## At3g44620 (acid phosphatase), Arabidopsis thaliana

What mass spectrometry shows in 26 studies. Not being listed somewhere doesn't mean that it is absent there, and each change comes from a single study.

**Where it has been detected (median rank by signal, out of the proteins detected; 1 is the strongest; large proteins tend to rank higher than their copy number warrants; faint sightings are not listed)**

* leaf  #1200 of 2700 (8 studies, middle half 1100 to 1300)
* leaf epidermis  #1800 of 3700 (1 study)
* whole plant  #2100 of 4800 (4 studies, 520 to 2500)
* seedling (Arabidopsis thaliana with Actinacidiphila bryophytorum)  #1600 of 2400 (1 study)
* seedling (Arabidopsis thaliana with Actinacidiphila cocklensis)  #1600 of 2400 (1 study)
* seedling  #2400 of 4900 (8 studies, middle half 1800 to 2900)
* leaf epidermis (Arabidopsis thaliana with Fusarium graminearum)  #2200 of 3600 (1 study)
* root  #3600 of 7100 (2 studies)
* seed  #3800 of 7800 (1 study)

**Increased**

* 72 h vs 48 h after imbibition — seeds of Arabidopsis thaliana Col-0 — 2.9x (n=3)
* 24 h white light vs 0 h (etiolated) — whole seedlings of Arabidopsis thaliana Col-0 grown 3 days in the dark — 2.2x (n=3)
* 48 h white light vs 0 h (etiolated) — whole seedlings of Arabidopsis thaliana Col-0 grown 3 days in the dark — 2.5x (n=3)
* 72 h white light vs 0 h (etiolated) — whole seedlings of Arabidopsis thaliana Col-0 grown 3 days in the dark — 3x (n=3)
* 96 h white light vs 0 h (etiolated) — whole seedlings of Arabidopsis thaliana Col-0 grown 3 days in the dark — 2.9x (n=3)

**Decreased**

* cold (5 °C, 7 days) in the dark vs 20 °C at standard light, both with dexamethasone — leaves of hydroponically grown Arabidopsis thaliana plants carrying dexamethasone-inducible HvCKX2 (DEX:CKX) — 2.8x